Title: Homo sapiens CTNS – Cystinosin

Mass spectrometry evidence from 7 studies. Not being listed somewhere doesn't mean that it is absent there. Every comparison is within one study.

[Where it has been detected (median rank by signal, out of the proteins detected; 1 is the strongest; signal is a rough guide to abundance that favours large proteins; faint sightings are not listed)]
* hepatic stellate cells — rank 3500 of 6400 (1 study)
* microglia — rank 4600 of 7200 (1 study)

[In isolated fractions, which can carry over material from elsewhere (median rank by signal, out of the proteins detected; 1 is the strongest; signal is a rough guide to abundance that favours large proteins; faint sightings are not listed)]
* IMR-90 cells, soluble fraction — rank 310 of 7100 (1 study)
* ARPE-19 cells, late endosomes — rank 630 of 2400 (1 study)
* HEK293T cells, lysosomes — rank 770 of 2700 (1 study)
* A549 cells, late endosomes (Homo sapiens with Influenza A virus) — rank 1500 of 7200 (1 study)

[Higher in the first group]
* day 1 vs day 0 of neuronal differentiation, in H9 human embryonic stem cells differentiating into induced neurons by NGN2 induction: 2.4x (n=2)
* day 2 vs day 0 of neuronal differentiation, in H9 human embryonic stem cells differentiating into induced neurons by NGN2 induction: 2.3x (n=2)
* day 4 vs day 0 of neuronal differentiation, in H9 human embryonic stem cells differentiating into induced neurons by NGN2 induction: 2.1x (n=2)
* day 6 vs day 0 of neuronal differentiation, in H9 human embryonic stem cells differentiating into induced neurons by NGN2 induction: 2.9x (n=2); this study has 3 more such comparisons

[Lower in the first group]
* LYSET knockout vs wild type, in lysosomes purified from human HEK293T cells: 2.6x (n=3)

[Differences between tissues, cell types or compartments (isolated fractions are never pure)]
* late vs early endosomes, infected without amphotericin B, in Homo sapiens A549 cells: 7.8x higher (n=3)